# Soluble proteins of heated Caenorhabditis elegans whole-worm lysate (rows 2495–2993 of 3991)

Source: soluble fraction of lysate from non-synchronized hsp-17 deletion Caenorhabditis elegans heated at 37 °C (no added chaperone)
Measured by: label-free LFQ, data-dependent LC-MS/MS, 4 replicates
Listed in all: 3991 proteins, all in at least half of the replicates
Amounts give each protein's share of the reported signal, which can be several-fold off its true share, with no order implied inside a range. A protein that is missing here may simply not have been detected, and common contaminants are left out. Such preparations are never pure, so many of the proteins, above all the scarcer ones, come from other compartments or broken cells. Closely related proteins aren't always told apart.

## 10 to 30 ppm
2O16 (2O16); SH3 domain-containing protein (abi-1); ACaD (ACAD, acyl-CoA Dehydrogenase) Sequence homolog (acds-10); Fatty Acid CoA Synthetase family (acs-1); GDP-Man:Man(1)GlcNAc(2)-PP-Dol alpha-1,3-mannosyltransferase (algn-2); Autophagic-related protein 16.2 (atg-16.2); Uncharacterized protein B0416.5 (B0416.5); Biogenic Amine Synthesis related (bas-1); Biogenesis of lysosome-related organelles complex 1 subunit 2 (blos-2); Protein BUD31 homolog (bud-31); Lipoprotein (C01G6.3); Mannose-6-phosphate isomerase (C05C8.7); TransThyretin-Related family domain (C05D9.9); GM2 Activator Protein family member (C05E7.1); E3 ubiquitin-protein ligase PPP1R11 (C07H6.2); Uncharacterized protein (C10B5.3); IgGFc_binding domain-containing protein (C12D12.1); C2H2-type domain-containing protein (C16A3.4); Ig-like and fibronectin type-III domain-containing protein C27B7.7 (C27B7.7); Exportin-7 (C35A5.8); Uncharacterized protein (C46G7.2).
Probable ADP-dependent glucokinase (C50D2.7); CHK domain-containing protein (C50F4.1); DeHydrogenases, Short chain (C55A6.3); Chitin-binding domain protein cbd-1 (cbd-1); Probable holocytochrome-c-type synthase (cchl-1); Cell division cycle protein 73 (cdc-73); DUF19 domain-containing protein (CELE_D1086.12); DUF19 domain-containing protein (CELE_D1086.3); PKS_ER domain-containing protein (CELE_D2063.1); Diphthine--ammonia ligase (CELE_E01A2.5); Vacuolar ATPase assembly protein VMA22 (CELE_F02E9.1); TPM domain-containing protein (CELE_F15B9.10); Snurportin-1 (CELE_F23F1.5); GFA domain-containing protein (CELE_F25B4.8); Saposin B-type domain-containing protein (CELE_F30A10.14); Zeta_toxin domain-containing protein (CELE_F32B4.5); DUF1768 domain-containing protein (CELE_F40F8.11); Peptidase_M13 domain-containing protein (CELE_F42G10.1); Complex I-B14.5a (CELE_F45H10.3); UBA domain-containing protein (CELE_F49C12.9); WD_REPEATS_REGION domain-containing protein (CELE_F49D11.10).
RNA helicase (CELE_F53H1.1); Delta(3,5)-Delta(2,4)-dienoyl-CoA isomerase, mitochondrial (CELE_F58A6.1); CHK domain-containing protein (CELE_F59B1.8); NTF2-like domain-containing protein (CELE_H29C22.1); Ribonuclease P protein subunit p30 (CELE_H35B03.2); VWFA domain-containing protein (CELE_K06A9.1); Tr-type G domain-containing protein (CELE_K07A12.4); Protein sleepless (CELE_K11H12.7); 30S ribosomal protein S15 (CELE_M02H5.8); FHA domain-containing protein (CELE_M4.1); Papain family cysteine protease (CELE_R07E3.1); Methyltranfer_dom domain-containing protein (CELE_R08E5.3); Ectonucleotide pyrophosphatase/phosphodiesterase family member 6 (CELE_T03G6.3); 4-phosphopantetheinyl transferase (CELE_T04G9.4); GP-PDE domain-containing protein (CELE_T12B3.3); CHK domain-containing protein (CELE_T16G1.4); DUF727 domain-containing protein (CELE_T24H7.3); 60S ribosomal export protein NMD3 (CELE_T25G3.3); RWD domain-containing protein (CELE_T26E3.4); Secreted protein (CELE_T27E7.1); THUMP domain-containing protein (CELE_W02G9.3).
Uncharacterized protein (CELE_W05B5.1); Ribosome biogenesis protein NSA2 homolog (CELE_W09C5.1); DUF4105 domain-containing protein (CELE_W10G11.19); 5-nucleotidase (CELE_Y10G11A.1); Histidine phosphatase family protein (CELE_Y18H1A.4); U3 small nucleolar RNA-associated protein 15 homolog (CELE_Y23H5B.5); Methyltransferase-like 26 (CELE_Y26E6A.3); DUF19 domain-containing protein (CELE_Y34B4A.9); Golgi resident protein GCP60 (CELE_Y41E3.7); NUC173 domain-containing protein (CELE_Y46E12BL.2); 3'-5' exonuclease domain-containing protein (CELE_Y57A10A.13); Protein BRICK1 (CELE_Y57G11C.1147); Conserved secreted protein (CELE_Y60A3A.21); O-phosphoserine phosphohydrolase (CELE_Y62E10A.13); Increased recombination centers protein 6 (CELE_Y71F9AL.12); LMWPc domain-containing protein (CELE_Y94H6A.7); FIP (Fungus-Induced Protein) Related (CELE_ZK813.3); Neuropeptide-Like Protein (CELE_ZK813.7); MICOS complex subunit MIC19 (chch-3); Choline Kinase C (ckc-1); C-type lectin domain-containing protein 180 (clec-180).
C-type LECtin (clec-50); C-type lectin domain-containing protein (clec-67); Cytochrome c oxidase assembly factor 5 (coa-5); Probable cleavage and polyadenylation specificity factor subunit 1 (cpsf-1); Protein disulfide isomerase crld-1 (crld-1); Centromere/kinetochore protein zw10 homolog (czw-1); Diacylglycerol kinase (dgk-1); Alpha-dystroglycan (dgn-1); Dihydropyrimidinase 1 (dhp-1); DeHydrogenases, Short chain (dhs-4); Probable dynein light chain 2, cytoplasmic (dlc-2); DnaJ homolog dnj-20 (dnj-20); Uncharacterized protein E02H1.5 (E02H1.5); Adenylate kinase isoenzyme 6 homolog (E02H1.6); 1-phosphatidylinositol 4,5-bisphosphate phosphodiesterase (egl-8); Eukaryotic Initiation Factor (eif-2bbeta); Ribosomal RNA small subunit methyltransferase nep-1 (emg-1); Endoribonuclease endu-1 (endu-1); Ectonucleotide pyrophosphatase/phosphodiesterase C27A7.1 (enpp-1); Ribosomal RNA-processing protein 43 (exos-8); Exosome complex component RRP45 (exos-9).
DNA polymerase delta catalytic subunit (F10C2.4); IWS1-like protein (F13B12.1); Uncharacterized protein F21D5.5 (F21D5.5); Uncharacterized protein F32A5.4 (F32A5.4); Putative esterase F42H10.6 (F42H10.6); MICOS complex subunit Mic10 (F54A3.5); Delta(9)-fatty-acid desaturase fat-5 (fat-5); CAAX prenyl protease 1 homolog (fce-1); Facilitated glucose transporter protein 1 (fgt-1); FUS/TLS RNA binding protein homolog (fust-1); Germinal center kinase 1 (gck-1); ATP-dependent RNA helicase glh-2 (glh-2); Glyceraldehyde-3-phosphate dehydrogenase 4 (gpd-4); Glutathione S-Transferase (gst-13); Maleylacetoacetate isomerase (gst-43); General transcription factor IIF subunit 2 (gtf-2f2); Hypoxia-inducible factor 1 (hif-1); Histone H2A (his-3); High mobility group protein hmg-12 (hmg-12); Chromobox protein homolog hpl-2 (hpl-2); Heat Shock factor Binding protein (hsb-1).
Phosphotransferase (hxk-1); Intermediate filament protein ifb-2 (ifb-2); Eukaryotic translation initiation factor 4E-4 (ife-4); Ig-like and fibronectin type-III domain-containing protein 2 (igdb-2/igdb-1); Integrin alpha ina-1 (ina-1); Probable ubiquitin carboxyl-terminal hydrolase K02C4.3 (K02C4.3); K+/Cl-Cotransporter (kcc-1); Target of rapamycin homolog (let-363); Protein lgg-2 (lgg-2); Protein lin-10 (lin-10); CABIT domain-containing protein (lin-24); C2H2-type domain-containing protein (lin-38); STI1 domain-containing protein (lsy-22); Ankyrin repeat and KH domain-containing protein mask-1 (mask-1); Rac-like GTPase (mig-2); Mitotic chromosome and X-chromosome-associated protein mix-1 (mix-1); Myosin Light Chain (mlc-7); Target of rapamycin complex subunit LST8 (mlst-8); ANK_REP_REGION domain-containing protein (mlt-3); Peroxidase mlt-7 (mlt-7); MOB-like protein phocein (mob-4).
MICOS complex subunit MIC27 (moma-1); MO25-like protein 2 (mop-25.2); Putative thiosulfate sulfurtransferase mpst-4 (mpst-4); Large ribosomal subunit protein mL44 (mrpl-44); Small ribosomal subunit protein uS10m (mrps-10); Mitochondrial Ribosomal Protein, Small (mrps-11); Small ribosomal subunit protein uS17m (mrps-17); Small ribosomal subunit protein mS23 (mrps-23); Ig-like domain-containing protein (mrps-27); Mitochondrial Ribosomal Protein, Small (mrps-30); ESCRT-I complex subunit MVB12A (mvb-12); Myelin regulatory factor homolog 2 (myrf-2); Zinc metalloproteinase nas-11 (nas-11); NAD-capped RNA hydrolase ndx-9 (ndx-9); RRM domain-containing protein (nifk-1); CN hydrolase domain-containing protein (nit-1); G_PROTEIN_RECEP_F1_2 domain-containing protein (npr-10); Complex I-B15 (nuo-6); O-GlcNAc selective N-Acetyl-beta-D-glucosaminidase (O-GlcNAcase) (oga-1); OTU domain-containing protein (otub-3); PolyA-specific ribonuclease subunit panl-2 (panl-2).
PAN2-PAN3 deadenylation complex subunit PAN3 (panl-3); Poly(A) polymerase (pap-1); Protein pat-12 (pat-12); Integrin beta pat-3 (pat-3); Glutathione gamma-glutamylcysteinyltransferase (pcs-1); Probable [pyruvate dehydrogenase (acetyl-transferring)] kinase, mitochondrial (pdhk-2); 3-phosphoinositide-dependent protein kinase 1 (pdk-1); Probable peptidyl-alpha-hydroxyglycine alpha-amidating lyase pgal-1 (pgal-1); Protein kinase C (pkn-1); Serine/threonine-protein kinase plk-1 (plk-1); ABC transmembrane type-1 domain-containing protein (pmp-5); 4-phosphopantetheine phosphatase (pnk-4); Bifunctional 3'-phosphoadenosine 5'-phosphosulfate synthase pps-1 (pps-1); Prion-like-(Q/N-rich)-domain-bearing protein (pqn-53); CX domain-containing protein (pqn-83); PRoMiNin (5-transmembrane domain glycoprotein) homolog (prmn-1); Protein arginine N-methyltransferase 7 (prmt-7); Tyrosine-protein phosphatase non-receptor type ptp-2 (ptp-2); PUM-HD domain-containing protein (puf-9); ATP-dependent RNA helicase A (rha-1); Chaperone ric-8 (ric-8).
Regulator of microtubule dynamics protein 1 (rmd-1); Regulator of Microtubule Dynamics (rmd-3); Poly(U)-binding-splicing factor rnp-6 (rnp-6); Protein MGR2 homolog (romo-1); C-terminal peptide (sbt-1); Secretory carrier-associated membrane protein (scm-1); SCY1 Like pseudokinase (scyl-1); Yeast SEC homolog (sec-22); Exocyst complex component 4 (sec-8); Suppressor/enhancer of lin-12 protein 9 (sel-9); Vesicle transport protein (sftd-3); Tyrosine-protein kinase sid-3 (sid-3); Small Nuclear RNA (snRNA) Associated protein (sna-2); Synaptotagmin-1 (snt-1); Serine/threonine-protein kinase spk-1 (spk-1); Transcription elongation factor SPT4 (spt-4); SERPIN domain-containing protein (srp-3); Sperm-specific class P protein 16 (ssp-16); Sperm-specific class P protein 34 (ssp-34); Protein SUP-1 (sup-1); WD_REPEATS_REGION domain-containing protein (swd-2.2).
t-SNARE coiled-coil homology domain-containing protein (syx-7); Uncharacterized protein T19C3.3 (T19C3.3); CRAL-TRIO domain-containing protein T23G5.2 (T23G5.2); ShKT domain-containing protein (tag-297); Tubulin-folding cofactor C (tbcc-1); THO Complex (Transcription factor/nuclear export) subunit (thoc-7); TropoNin T (tnt-3); Mitochondrial import receptor subunit TOM20 homolog (tomm-20); Protein kinase C-like 1 (tpa-1); Tetratricopeptide repeat-containing protein trd-1 (trd-1); TransThyretin-Related family domain (ttr-30); UBR E3 ubiquitin ligase homolog (ubr-5); Glucuronosyltransferase (ugt-45); Ubiquitin-like protease 2 (ulp-2); Protein unc-119 (unc-119); V-type proton ATPase 116 kDa subunit a 1 (unc-32); Short coiled-coil protein homolog (unc-69); USO1 (Yeast transport protein) homolog (uso-1); Vacuolar protein sorting-associated protein 28 homolog (vps-28); VPS37 C-terminal domain-containing protein (vps-37); Serine/threonine-protein kinase WNK (wnk-1).
Enoyl-[acyl-carrier-protein] reductase, mitochondrial (Y48A6B.9); Ribosome biogenesis protein BOP1 homolog (Y48B6A.1); Succinate dehydrogenase assembly factor 2, mitochondrial (Y57A10A.29); Probable methylthioribulose-1-phosphate dehydratase (ZC373.5); Signal recognition particle 9 kDa protein (ZK512.4).

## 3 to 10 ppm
Putative 1-acyl-sn-glycerol-3-phosphate acyltransferase acl-1 (acl-1); PlsC domain-containing protein (acl-14); Double-stranded RNA-specific adenosine deaminase adr-2 (adr-2); AQuaPorin or aquaglyceroporin related (aqp-7); ADP-ribosylation factor 6 (arf-6); ADP-ribosylation factor-like protein 1 (arl-1); Actin-Related Proteins (arp-11); TUG-UBL1 domain-containing protein (asps-1); Arginyl-tRNA--protein transferase 1 (ate-1); Aamy domain-containing protein (atgp-2); TFG domain-containing protein (B0205.8); HMG box domain-containing protein (B0238.11); Uncharacterized protein B0361.3 (B0361.3); Diphthine methyl ester synthase (B0491.7); Putative endoplasmic reticulum metallopeptidase 1-A (B0495.7); Polyribonucleotide nucleotidyltransferase (BE0003N10.1); BPL/LPL catalytic domain-containing protein (bpl-1); BRCA1-associated protein homolog 2 (brap-2); 4F5 domain-containing protein (C01F6.9); PAW domain-containing protein (C04E12.4); DUF727 domain-containing protein (C06A12.3); OB domain-containing protein (C06G3.8); SH2 domain-containing protein (C07E3.3); N-acyl-L-amino-acid amidohydrolase (C10C5.4); uS12 prolyl 3-hydroxylase (C17G10.1); Complex I-B12 (C18E9.4); DUF1768 domain-containing protein (C23G10.8).
Alpha-methylacyl-CoA racemase (C24A3.4); 4HBT domain-containing protein (C25H3.3); Complex I-SGDH (C25H3.9); PCI domain-containing protein 2 homolog (C27F2.10); Glucose-methanol-choline oxidoreductase N-terminal domain-containing protein (C34C6.4); Glutamic acid-rich protein-like (C35E7.11); S4 RNA-binding domain-containing protein (C47B2.9); MATH (Meprin-associated Traf homology) domain containing (C49A9.6); CPG4 domain-containing protein (C50F4.8); Gamma-glutamyltranspeptidase 1 (C53D5.5); Protein CASC3 (casc-3); CCR4-NOT transcription complex subunit 7 (ccf-1); Chromo domain-containing protein cec-4 (cec-4); COX assembly mitochondrial protein (CELE_F01F1.2); UPF0506 domain-containing protein (CELE_F07C3.2); ELM2 domain-containing protein (CELE_F10E7.11); Beta/gamma crystallin 'Greek key' domain-containing protein (CELE_F15B9.8); Ig-like domain-containing protein (CELE_F21C10.7); ShKT domain-containing protein (CELE_F23B12.4); Flavoprotein domain-containing protein (CELE_F25H9.6); ANK_REP_REGION domain-containing protein (CELE_F26F4.12); TCTP domain-containing protein (CELE_F29C6.1); N-acetyltransferase domain-containing protein (CELE_F40F4.7); Uncharacterized protein (CELE_F52A8.1); Protein containing ALS2cr12 (ALS2CR12) signature (CELE_F53F1.6); Midasin (CELE_F55F10.1); AAA domain-containing protein (CELE_F56F11.4).
Str_synth domain-containing protein (CELE_F57C2.5); Apple domain-containing protein (CELE_H42K12.3); Uncharacterized protein (CELE_K01F9.2); MARVEL domain-containing protein (CELE_K09G1.1); Pyroglutamyl-peptidase 1 (CELE_M04C9.3); aralkylamine N-acetyltransferase (CELE_M7.8); F-box associated domain-containing protein (CELE_R03H10.1); Papain family cysteine protease (CELE_R09F10.1); DZF domain-containing protein (CELE_R11H6.5); N-acetyltransferase domain-containing protein (CELE_R13D11.4); DUF2846 domain-containing protein (CELE_R148.3); Signal recognition particle receptor subunit beta (CELE_R186.3); Transcription and mRNA export factor ENY2 (CELE_T01C3.2); WD repeat-containing protein 74 (CELE_T06E6.1); Utp12 domain-containing protein (CELE_T10B5.3); RING-type domain-containing protein (CELE_T20F5.6); START domain-containing protein (CELE_T28D6.7); Galectin domain-containing protein (CELE_W04B5.3); BolA-like protein 3 (CELE_Y105E8A.11); Beta-glucuronidase (CELE_Y105E8B.9); Toxin (CELE_Y22D7AR.10); DUF3945 domain-containing protein (CELE_Y38E10A.17); Fe-S_biosyn domain-containing protein (CELE_Y39B6A.3); Fibrinogen C-terminal domain-containing protein (CELE_Y43C5A.2); Uncharacterized protein (CELE_Y53C10A.6); Acyltransferase (CELE_Y53G8B.2); Thioredoxin domain-containing protein (CELE_Y55F3AR.2).
ATP-dependent RNA helicase DDX1 (CELE_Y55F3BR.1); Vitelline membrane outer layer protein 1 (CELE_Y57G11A.2); Secreted protein (CELE_Y57G7A.1); Nuclear export mediator factor NEMF (CELE_Y82E9BR.18); Aminoacyl-tRNA hydrolase (CELE_Y94H6A.12); DUF19 domain-containing protein (CELE_ZK105.1); PDZ domain-containing protein (CELE_ZK1321.4); CRC domain-containing protein (CELE_ZK287.1); Nucleolar protein 9 (CELE_ZK792.5); Thioredoxin domain-containing protein (CELE_ZK973.11); Ceramide kinase 1 (cerk-1); COesterase domain-containing protein (cest-4); Carboxyl ESTerase domain containing (cest-5.2); Choline Kinase B (ckb-4); C-type LECtin (clec-222); C-type LECtin (clec-5); C-type lectin domain-containing protein (clec-70); C-type lectin domain-containing protein (clec-80); Cuticlin-1 (cut-1); Copper homeostasis protein cutC homolog (cutc-1); Ubiquitin carboxyl-terminal hydrolase cyk-3 (cyk-3); Cytochrome b5 heme-binding domain-containing protein (cytb-5.2); Dauer abnormal formation protein 25 (daf-25); Protein dct-6 (dct-6); Downstream of Daf-Nineteen (ddn-1); D-aspartate oxidase 3 (ddo-3); Thioredoxin-like protein (dib-1).
DyNactin Complex component (dnc-4); DnaJ homolog subfamily C member 2 (dnj-11); DnaJ homolog subfamily C member 10 (dnj-27); Down-regulator of transcription 1 (dro-1); Regulator of G-protein signaling 7 (eat-16); DFDF domain-containing protein (edc-3); Egalitarian protein homolog (egal-1); Epidermal growth factor receptor pathway substrate 8 splice variant B (eps-8); Cnd1 domain-containing protein (evl-14); RNase_PH domain-containing protein (exos-7); Probable methionine-R-sulfoxide reductase B (F44E2.6); Delta(12) fatty acid desaturase fat-2 (fat-2); F-box C protein (fbxc-52); Farnesyl DiPhosphate Synthetase (fdps-1); Fip1 domain-containing protein (fipp-1); FIP (Fungus-Induced Protein) Related (fipr-21); Peptidylprolyl isomerase (fkb-4); Dimethylaniline monooxygenase (fmo-1); FRL (Formin Related gene in Leukocytes) homolog (frl-1); FERM domain-containing protein (frm-4); Putative glucosylceramidase 1 (gba-1); Probable gamma-butyrobetaine dioxygenase (gbh-1); GRIP and coiled-coil domain-containing protein 2 (gcc-2); Cytoplasmic FMR1-interacting protein homolog (gex-2); G-patch domain and KOW motifs-containing protein homolog 1 (gkow-1); GLOBIN domain-containing protein (glb-25); Polypeptide N-acetylgalactosaminyltransferase 4 (gly-4).
Polypeptide N-acetylgalactosaminyltransferase 5 (gly-5); Probable N-acetylgalactosaminyltransferase 7 (gly-7); Serine/threonine-protein phosphatase PP1-gamma (gsp-3/gsp-4); Glutathione S-Transferase (gst-15); Glutathione S-Transferase (gst-29); Glutathione transferase omega-1 (gsto-1); Small RNA 2'-O-methyltransferase (henn-1); Histone H1.3 (hil-3); Alpha-catenin-like protein hmp-1 (hmp-1); Beta-catenin-like protein hmp-2 (hmp-2); Cadherin-related hmr-1 (hmr-1); CCA tRNA nucleotidyltransferase 1, mitochondrial (hpo-31); Glucosamine 6-phosphate N-acetyltransferase (jmjd-5); Uncharacterized protein K12H4.5 (K12H4.5); K+/Cl-Cotransporter (kcc-2); Serine/threonine-protein kinase SULU (kin-18); Collagen alpha-2(IV) chain (let-2); rRNA biogenesis protein RRP5 (let-716); Lipoyl synthase, mitochondrial (lias-1); Protein lin-61 (lin-61); Brix domain-containing protein (lpd-6); LiPocalin-Related protein (lpr-4); LiPocalin-Related protein (lpr-5); LiPocalin-Related protein (lpr-6); LUC7-related splicing factor homolog (luc-7L); LYSozyme (lys-6); Protein mac-1 (mac-1).
Lysophospholipid acyltransferase 5 (mboa-6); MFS domain-containing protein (mct-4); MFS domain-containing protein (mct-6); MEthylTransferase Like (metl-18); Abnormal cell migration protein 18 (mig-18); CDK-activating kinase assembly factor MAT1 (mnat-1); Probable mitochondrial pyruvate carrier 1 (mpc-1); Multidrug resistance-associated protein 1 (mrp-4); Large ribosomal subunit protein uL24m (mrpl-24); 39S ribosomal protein L9, mitochondrial (mrpl-9); Small ribosomal subunit protein uS14m (mrps-14); Mitochondrial Ribosomal Protein, Small (mrps-21); Mitochondrial Ribosomal Protein, Small (mrps-26); Mitochondrial Ribosomal Protein, Small (mrps-28); MRP-S28 domain-containing protein (mrps-35); Mitochondrial Ribosomal Protein, Small (mrps-6); Small ribosomal subunit protein uS7m (mrps-7); Protein MAK10 homolog (natc-1); Serine/threonine-protein kinase nekl-3 (nekl-3); NEPrilysin metallopeptidase family (nep-17); Nuclear Pore complex Protein (npp-4); Nuclear pore complex protein 5 (npp-5); Nuclear Pore complex Protein (npp-8); GATOR complex protein NPRL3 (nprl-3); Nose resistant to fluoxetine protein 5 (nrf-5); Nematode Specific Peptide family, group D (nspd-6); NOT2_3_5 domain-containing protein (ntl-2).
Dolichyl-diphosphooligosaccharide--protein glycosyltransferase subunit 2 (ostd-1); GTPase-activating protein pac-1 (pac-1); Partner of xrn-2 protein 1 (paxt-1); Putative pterin-4-alpha-carbinolamine dehydratase (pcbd-1); Probable 3',5'-cyclic-AMP phosphodiesterase pde-4 (pde-4); PHAryngeal gland Toxin-related (phat-5); PHD finger-like domain-containing protein 5A (phf-5); Protein pid-3 (pid-3); PIX (PAK (p21-activated kinase) Interacting eXchange factor) homolog (pix-1); Protein kinase C-like 2 (pkc-2); Phospholipase (pld-1); Mitogen-activated protein kinase pmk-3 (pmk-3); PIPK domain-containing protein (ppk-1); Pre-rRNA-processing protein pro-1 (pro-1); Protein SDA1 homolog (pro-3); Putative ATP synthase subunit epsilon, mitochondrial (R05D3.6); Probable 5-hydroxyisourate hydrolase R09H10.3 (R09H10.3); ATP-dependent (S)-NAD(P)H-hydrate dehydratase (R107.2); DNA repair protein rad-50 (rad-50); RBD (RNA binding domain) protein (rbd-1); RNA Binding Motif protein homolog (rbm-34); RING-type domain-containing protein (rcs-1); AAA domain-containing protein (rfc-2); Probable DNA-directed RNA polymerases I, II, and III subunit RPABC2 (rpb-6); DNA-directed RNA polymerase subunit (rpoa-12); Probable ribosome biogenesis protein RLP24 (rsl-24D1); Single-stranded DNA-binding protein homolog sam-10 (sam-10).
Probable S-adenosylmethionine synthase 5 (sams-5); Suppressor of aph-1 (sao-1); Splicing factor 3B subunit 4 (sap-49); L-serine ammonia-lyase (serr-1); Serine/threonine-protein kinase sgk-1 (sgk-1); Soluble NSF attachment protein 29 (snap-29); Signal peptidase complex subunit 3 (spcs-3); Saposin B-type domain-containing protein (spp-14); Tyrosine protein-kinase src-1 (src-1); RNA polymerase II subunit A C-terminal domain phosphatase ssup-72 (ssup-72); Dolichyl-diphosphooligosaccharide--protein glycosyltransferase subunit stt-3 (stt-3); Probable inactive acireductone dioxygenase 1 (T01D1.4); PHAF1 protein T01G9.2 (T01G9.2); Transcription initiation factor TFIID subunit 5 (taf-5); Transmembrane 9 superfamily member (tag-123); Putative protein tag-209 (tag-209); THO Complex (Transcription factor/nuclear export) subunit (thoc-5); TIA-1/TIAL RNA binding protein homolog (tiar-2); Serine/threonine-protein kinase tousled-like 1 (tlk-1); Tensin homolog (tns-1); Mitochondrial import receptor subunit TOM40 homolog (tomm-40); Foie-gras_1 domain-containing protein (trpp-11); Trafficking protein particle complex subunit (trpp-4); Trafficking protein particle complex subunit 8 (trpp-8); TransThyretin-Related family domain (ttr-37); TransThyretin-Related family domain (ttr-39); Transcellular chaperone signaling (X)cross tissue (txt-17).
UBR-type domain-containing protein (ubr-4); Glucuronosyltransferase (ugt-41); Putative UDP-glucuronosyltransferase ugt-46 (ugt-46); UDP-glucuronosyltransferase (ugt-49); Putative stoned B-like protein (unc-41); Syntaxin-1A homolog (unc-64); Muscle M-line assembly protein unc-89 (unc-89); LIM domain-containing protein unc-97 (unc-97); Zinc finger protein unc-98 (unc-98); Ubiquitin Specific Protease (usp-39); USP domain-containing protein (usp-50); Valyl-tRNA synthetase (vars-1); Related to yeast Vacuolar Protein Sorting factor (vps-45); GRAM domain-containing protein (wbp-2); Probable 5-formyltetrahydrofolate cyclo-ligase (Y106G6E.4); Phosphatidate cytidylyltransferase, mitochondrial (Y71F9B.2); Threonylcarbamoyladenosine tRNA methylthiotransferase (Y92H12BL.1); Tyrosine--tRNA ligase (yars-2); Zwei Ig domain protein zig-1 (zig-1); Uncharacterized protein ZK632.2 (ZK632.2).